Library-matched metabolites of Burkholderia cenocepacia K56-2 cultured in LB

K56-2 is a clinical Burkholderia cenocepacia isolate from the same epidemic lineage as J2315 and is widely used because it is genetically tractable. Cultures were grown in LB broth with or without trimethoprim, which inhibits dihydrofolate reductase. Compounds were named by spectral library matching of LC-MS/MS data, with all conditions pooled.

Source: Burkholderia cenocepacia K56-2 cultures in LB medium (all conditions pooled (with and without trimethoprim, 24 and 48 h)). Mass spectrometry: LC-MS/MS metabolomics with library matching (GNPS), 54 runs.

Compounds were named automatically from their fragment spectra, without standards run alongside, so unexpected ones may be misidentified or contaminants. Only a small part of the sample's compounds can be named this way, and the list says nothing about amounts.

| metabolite | runs identified in |
| --- | --- |
| Fragin | 31/54 |
| Cyclo(Trp-Pro) | 24/54 |
| Lys-C8:0 | 5/54 |
| 4-Hydroxyquinoline | 4/54 |
| Phe-C10:0 | 4/54 |
| Indole-3-carboxylic acid | 3/54 |

Fragin, a diazeniumdiolate antifungal made by some B. cenocepacia strains, was identified in many runs. The cyclic dipeptide cyclo(Trp-Pro), 4-hydroxyquinoline and indole-3-carboxylic acid, a tryptophan-derived compound, also appear. The cyclic dipeptide may partly derive from the peptide-rich medium.